== Regulatory subunit of protein kinase a-like protein (TCDM_07745), Trypanosoma cruzi ==

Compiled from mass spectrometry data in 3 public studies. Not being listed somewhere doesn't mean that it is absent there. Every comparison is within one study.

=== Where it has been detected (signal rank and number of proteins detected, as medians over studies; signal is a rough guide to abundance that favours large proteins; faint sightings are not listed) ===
- cultured cells; no. 400 of 1900 (1 study)
- cultured cells; no. 560 of 3200 (3 studies, 150 to 630)
- cultured cells (Trypanosoma cruzi with Rattus norvegicus); no. 590 of 3100 (1 study)

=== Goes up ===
- metacyclic trypomastigotes vs epimastigotes — Trypanosoma cruzi Sylvio X10 metacyclic trypomastigotes purified from culture vs Trypanosoma cruzi Sylvio X10 epimastigotes from axenic culture — 4.3x (n=4)
- cell-derived trypomastigotes vs epimastigotes — Trypanosoma cruzi Sylvio X10 cell culture-derived trypomastigotes from infected H9-C2 cardiomyocyte cultures vs Trypanosoma cruzi Sylvio X10 epimastigotes from axenic culture — 3.6x (n=4)